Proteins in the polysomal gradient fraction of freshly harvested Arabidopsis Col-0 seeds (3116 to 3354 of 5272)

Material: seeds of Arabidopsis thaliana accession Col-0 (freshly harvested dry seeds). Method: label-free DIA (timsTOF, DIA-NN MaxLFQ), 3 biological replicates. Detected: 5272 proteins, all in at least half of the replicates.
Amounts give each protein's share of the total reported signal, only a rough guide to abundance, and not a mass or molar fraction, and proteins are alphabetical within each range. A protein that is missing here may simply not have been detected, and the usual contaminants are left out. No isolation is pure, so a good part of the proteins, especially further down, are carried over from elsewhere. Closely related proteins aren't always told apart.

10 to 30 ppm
- 4CL2, 4-coumarate--CoA ligase 2
- AAE17, Probable acyl-activating enzyme 17, peroxisomal
- ABA2, Xanthoxin dehydrogenase
- ABC1, Protein ABC transporter 1, mitochondrial
- ABCB2, ABC transporter B family member 2
- ABCB26, ABC transporter B family member 26, chloroplastic
- ABCC3, ABC transporter C family member 3
- ABI5, Protein ABSCISIC ACID-INSENSITIVE 5
- ACBP5, Acyl-CoA-binding domain-containing protein 5
- AHL15, AT-hook motif nuclear-localized protein 15
- AIP1-2, Actin-interacting protein 1-2
- ALAAT2, Alanine aminotransferase 2, mitochondrial
- ALDH10A9, Aminoaldehyde dehydrogenase ALDH10A9, peroxisomal
- ALS, Acetolactate synthase, chloroplastic
- ALY4, THO complex subunit 4D
- ANNAT7, Annexin D7
- APUM3/APUM2/APUM1, Pumilio homolog 3
- ASE2, Amidophosphoribosyltransferase 2, chloroplastic
- At1g07310, Calcium-dependent lipid-binding (CaLB domain) family protein
- At1g09490, At1g09490/F14J9_15
- AT1G11170.1, At1g11170/T28P6_16
- At1g15230, At1g15230/F9L1_18
- At1g19430, Probable methyltransferase PMT28
- At1g19540, At1g19540
- At1g23070, Protein LAZ1 homolog 2
- At1g26550, Peptidyl-prolyl cis-trans isomerase
- At1g29060, Bet1-like protein At1g29060
- At1g30070, Calcyclin-binding protein
- At1g42480, TLR4 regulator/MIR-interacting MSAP protein
- At1g50450, At1g50450/F11F12_20
- At1g51540, At1g51540
- At1g57770, FAD/NAD(P)-binding oxidoreductase family protein
- At1g63660, GMP synthase [glutamine-hydrolyzing]
- At1g64890, Probable folate-biopterin transporter 7
- At1g73940, At1g73940/F2P9_19
- At1g79720, At1g79720
- At2g01600, Putative clathrin assembly protein At2g01600
- At2g21530, At2g21530
- At2g27680, At2g27680/F15K20.22
- At2g28310, Trimethylguanosine synthase (DUF707)
- At2g34040, Apoptosis inhibitory protein 5 (API5)
- At2g34160, Uncharacterized protein At2g34160
- At2g35040, AICARFT/IMPCHase bienzyme family protein
- At2g35790, Expressed protein
- At2g46060, Transmembrane protein-like protein
- At3g01520, Universal stress protein A-like protein
- At3g02650, Small ribosomal subunit protein mS80 (rPPR6)
- At3g05180, GDSL esterase/lipase At3g05180
- At3g07140, GPI transamidase component Gpi16 subunit family protein
- At3g07660, Flocculation protein (DUF1296)
- At3g08780, AT3g08780/F17O14_25
- At3g13800, At3g13800
- At3g15280, AT3g15280/K7L4_8
- At3g15290, 3-hydroxyacyl-CoA dehydrogenase family protein
- At3g17780, Endoplasmic reticulum transmembrane protein
- At3g18240, AT3g18240
- At3g18860, AT3g18860/MCB22_3
- At3g21390, Mitochondrial thiamine diphosphate carrier 1
- At3g26950, At3g26950
- At3g59390, SREBP regulating gene protein
- At3g59780, Rhodanese/Cell cycle control phosphatase superfamily protein
- At3g61520, Pentatricopeptide repeat-containing protein At3g61520, mitochondrial
- At4g07990, Chaperone DnaJ-domain superfamily protein
- At4g28480, DNAJ heat shock family protein
- At4g30310, FGGY carbohydrate kinase domain-containing protein
- At4g40050, Signal transducer, putative (DUF3550/UPF0682)
- At5g04070, At5g04070
- At5g08180, H/ACA ribonucleoprotein complex subunit 2-like protein
- At5g09390, AT5g09390/T5E8_190
- At5g19130, GPI transamidase component family protein / Gaa1-like family protein
- At5g41770, Crooked neck protein, putative / cell cycle protein
- At5g44320, Eukaryotic translation initiation factor 3 subunit D
- At5g52180, Dbj|BAA83359.1
- At5g58110, AT5g58110/k21l19_90
- At5g66720, Probable protein phosphatase 2C 80
- At5g67290, FAD-dependent oxidoreductase family protein
- ATG6, Beclin-1-like protein
- ATPD, ATP synthase subunit delta, chloroplastic
- ATR2, NADPH--cytochrome P450 reductase 2
- AVPL2, Pyrophosphate-energized membrane proton pump 3
- AXL1, NEDD8-activating enzyme E1 regulatory subunit AXL
- BCA5, Beta carbonic anhydrase 5, chloroplastic
- BRN2, RNA-binding protein BRN2
- CAMTA5, Calmodulin-binding transcription activator 5
- CB5LP, Cytochrome B5-like protein
- CCX4, Cation/calcium exchanger 4
- CDC48B, Cell division control protein 48 homolog B
- CERK1, Chitin elicitor receptor kinase 1
- CGR3, Probable pectin methylesterase CGR3
- CHLI1, Magnesium-chelatase subunit ChlI-1, chloroplastic
- CHY1, 3-hydroxyisobutyryl-CoA hydrolase 1
- CID12, Polyadenylate-binding protein-interacting protein 12
- CLH2, Chlorophyllase-2
- COG5, Conserved oligomeric Golgi complex subunit 5
- COG7, Conserved oligomeric Golgi complex subunit 7
- COX15, Heme A synthase COX15
- CP31B, RNA-binding protein CP31B, chloroplastic
- CP33, RNA-binding protein CP33, chloroplastic
- CPN10, 10 kDa chaperonin, mitochondrial
- CRCK3, Calmodulin-binding receptor-like cytoplasmic kinase 3
- CXE4, Probable carboxylesterase 4, mitochondrial
- CXE5, Probable carboxylesterase 5
- CYP71B7/CYP71B28, Cytochrome P450 71B7
- CYP72A15, Cytochrome P450 72A15
- CYP96A12, AT4g39510/F23K16_140
- DEGP7, Protease Do-like 7
- DL3040W, protein-histidine N-methyltransferase
- DL3140C, Pentatricopeptide repeat (PPR) superfamily protein
- DLD, D-lactate dehydrogenase [cytochrome], mitochondrial
- DNAJ, At2g20560/T13C7.15
- DTX1, Protein DETOXIFICATION 1
- DTX40, Protein DETOXIFICATION 40
- ECHIA, Probable enoyl-CoA hydratase 1, peroxisomal
- EIF2A, Eukaryotic translation initiation factor 2 subunit alpha
- ELM1, Mitochondrial fission protein ELM1
- EMB2768, Tyrosine--tRNA ligase, chloroplastic/mitochondrial
- ENODL19, Early nodulin-like protein 19
- ERF1-3/ERF1-2, Eukaryotic peptide chain release factor subunit 1-3
- EXPA15, Expansin-A15
- F11F8_28, Alpha/beta-Hydrolases superfamily protein
- F3H, Naringenin,2-oxoglutarate 3-dioxygenase
- FCLY, Farnesylcysteine lyase
- FHY, Bifunctional riboflavin kinase/FMN phosphatase
- FKBP53, Peptidyl-prolyl cis-trans isomerase FKBP53
- FLA15, Fasciclin-like arabinogalactan protein 15
- FLA16, Fasciclin-like arabinogalactan protein 16
- FLS1, Flavonol synthase/flavanone 3-hydroxylase
- FTSHI1, Probable inactive ATP-dependent zinc metalloprotease FTSHI 1, chloroplastic
- FUM1, Fumarate hydratase 1, mitochondrial
- G6PD1, Glucose-6-phosphate 1-dehydrogenase 1, chloroplastic
- GALT6, Hydroxyproline O-galactosyltransferase GALT6
- GG3, Guanine nucleotide-binding protein subunit gamma 3
- GLO4, Peroxisomal (S)-2-hydroxyacid oxidase GLO4
- GLYK, D-glycerate 3-kinase, chloroplastic
- GLYR2, Glyoxylate/succinic semialdehyde reductase 2, chloroplastic
- GRXS16, Bifunctional monothiol glutaredoxin-S16, chloroplastic
- GSTL3, Glutathione S-transferase L3
- HISN2, Histidine biosynthesis bifunctional protein hisIE, chloroplastic
- HSP70-16, Heat shock 70 kDa protein 16
- ISA2, Isoamylase 2, chloroplastic
- KTI5, Kunitz trypsin inhibitor 5
- LACS6, Long chain acyl-CoA synthetase 6, peroxisomal
- LIP1, Small GTPase LIP1
- LUL1, Probable E3 ubiquitin-protein ligase LUL1
- MAP1A, Methionine aminopeptidase 1A
- MCCB, Methylcrotonoyl-CoA carboxylase beta chain, mitochondrial
- MDAR4, Monodehydroascorbate reductase 4, peroxisomal
- MFB16.9, SEC12-like protein
- MJC20.7, Metal-dependent protein hydrolase
- MJI6.21, Cofactor-independent phosphoglycerate mutase
- MPK6, Mitogen-activated protein kinase 6
- MQN23.20, Transmembrane protein
- MRG21.7, AT5g62650/MRG21_7
- MRH10.6, Gb|AAD20086.1
- MURE, UDP-N-acetylmuramoyl-L-alanyl-D-glutamate--2,6-diaminopimelate ligase MurE homolog, chloroplastic
- MZA15.26, At5g46840
- NANA, Aspartic proteinase NANA, chloroplast
- NASP, Tetratricopeptide repeat (TPR)-like superfamily protein
- NHD1, Sodium/proton antiporter 1
- NOC2, Nucleolar complex-associated protein 2
- NOC3, Nucleolar complex-associated protein 3
- NOT10, AT5g35440/MOK9_2
- NRPB5A, DNA-directed RNA polymerases II and IV subunit 5A
- NRPE1, DNA-directed RNA polymerase V subunit 1
- NTRC, NADPH-dependent thioredoxin reductase 3
- NUP62, Nuclear pore complex protein NUP62
- NUP98A, Nuclear pore complex protein NUP98A
- P4H1, Prolyl 4-hydroxylase 1
- PAA1, Copper-transporting ATPase PAA1, chloroplastic
- PAL4, Phenylalanine ammonia-lyase 4
- PATROL1, Protein unc-13 homolog
- PDIL5-1, Protein disulfide-isomerase 5-1
- PDS, 15-cis-phytoene desaturase, chloroplastic/chromoplastic
- PDS5E, Sister chromatid cohesion protein PDS5 homolog E
- PDX13, Pyridoxal 5'-phosphate synthase subunit PDX1.3
- PFP-BETA2, Pyrophosphate--fructose 6-phosphate 1-phosphotransferase subunit beta 2
- PGM1, 2,3-bisphosphoglycerate-independent phosphoglycerate mutase 1
- PH1, Pleckstrin homology domain-containing protein 1
- PME44, Probable pectinesterase/pectinesterase inhibitor 44
- PMP, AT3g24160/MUJ8_16
- PMRT15, Protein arginine N-methyltransferase 1.5
- PNM1, Small ribosomal subunit protein mL104 (rPPR9)
- POT3, Potassium transporter 3
- PP2AB1, Serine/threonine protein phosphatase 2A 55 kDa regulatory subunit B alpha isoform
- PRA1F3, PRA1 family protein F3
- PSB27-1, Photosystem II repair protein PSB27-H1, chloroplastic
- PTAC2, Pentatricopeptide repeat-containing protein At1g74850, chloroplastic
- PUR3, Phosphoribosylglycinamide formyltransferase, chloroplastic
- PUR7, Phosphoribosylaminoimidazole-succinocarboxamide synthase, chloroplastic
- PYD2, Dihydropyrimidinase
- QPT, Nicotinate-nucleotide pyrophosphorylase [carboxylating], chloroplastic
- QS, Quinolinate synthase, chloroplastic
- RABG3E, Ras-related protein RABG3e
- RAN1, Copper-transporting ATPase RAN1
- RBL20, Rhomboid-like protein 20
- RFC5, Replication factor C subunit 5
- RHM2, Trifunctional UDP-glucose 4,6-dehydratase/UDP-4-keto-6-deoxy-D-glucose 3,5-epimerase/UDP-4-keto-L-rhamnose-reductase RHM2
- RLT1, Homeobox-DDT domain protein RLT1
- RPL35AB, Large ribosomal subunit protein eL33z
- RPN8B, 26S proteasome non-ATPase regulatory subunit 7 homolog B
- rps5, Small ribosomal subunit protein uS5c
- RSA1, Protein SHORT ROOT IN SALT MEDIUM 1
- RZ1A, Glycine-rich RNA-binding protein RZ1A
- SAC8, Phosphoinositide phosphatase SAC8
- SCP2, Sterol carrier protein 2
- SCPL46, Serine carboxypeptidase-like 46
- SDH5, Succinate dehydrogenase subunit 5, mitochondrial
- SIA2, Sialyltransferase-like protein 2
- SIR, Assimilatory sulfite reductase (ferredoxin), chloroplastic
- SKIP, SNW/SKI-interacting protein
- SQD1, UDP-sulfoquinovose synthase, chloroplastic
- SS1, Starch synthase 1, chloroplastic/amyloplastic
- STL1, Probable glycosyltransferase STELLO1
- STP7, Sugar transport protein 7
- SUMO1/SUMO2, Small ubiquitin-related modifier 1
- SUN1, SUN domain-containing protein 1
- SUVR5, Histone-lysine N-methyltransferase SUVR5
- SYP32, Syntaxin-32
- T17J13.200, RING-type E3 ubiquitin transferase
- TBL24, Protein trichome birefringence-like 24
- TFCA, Tubulin-folding cofactor A
- TIC62, Protein TIC 62, chloroplastic
- TIF3D1, Eukaryotic translation initiation factor 3 subunit D
- TOL5, TOM1-like protein 5
- TPS1, Alpha,alpha-trehalose-phosphate synthase [UDP-forming] 1
- TPS11, Probable alpha,alpha-trehalose-phosphate synthase [UDP-forming] 11
- TUBB6, Tubulin beta-6 chain
- UBP5, Ubiquitin carboxyl-terminal hydrolase 5
- UKL3, Uridine kinase-like protein 3
- VDE1, Violaxanthin de-epoxidase, chloroplastic
- VIP6, Protein CTR9 homolog
- VPS18, Vacuolar sorting protein 18
- VPS54, Vacuolar protein sorting-associated protein 54, chloroplastic
- VPS9A, Vacuolar protein sorting-associated protein 9A
- VRN1, B3 domain-containing transcription factor VRN1
- VTE6, Protein VTE6, chloroplastic
- WRKY32, Probable WRKY transcription factor 32
- XERO2, Dehydrin Xero 2
- ZEP, Zeaxanthin epoxidase, chloroplastic